# Neurospora crassa mrpl37, Large ribosomal subunit protein mL54

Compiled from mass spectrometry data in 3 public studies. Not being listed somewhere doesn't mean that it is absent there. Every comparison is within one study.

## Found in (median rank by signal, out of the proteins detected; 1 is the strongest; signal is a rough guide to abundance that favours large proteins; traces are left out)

• cultured cells  no. 1500 of 3200 (2 studies, 1300 to 1700)
• mycelium  no. 1900 of 3600 (1 study)
• conidia  no. 2200 of 3600 (1 study)